# Rattus norvegicus ENSRNOG00000069813 (Guanine nucleotide-binding protein G(I)/G(S)/G(T) subunit beta-1)

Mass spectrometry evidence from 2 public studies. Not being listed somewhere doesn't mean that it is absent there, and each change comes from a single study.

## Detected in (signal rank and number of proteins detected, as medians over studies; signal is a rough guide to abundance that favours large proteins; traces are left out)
  bone marrow mesenchymal stromal cells  #1700 of 7300 (1 study)
  NR8383 cells  #2700 of 6000 (1 study)

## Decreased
  rat alveolar macrophage NR8383 cells; iE-DAP with CDX vs iE-DAP alone: 1.7-fold (n=4)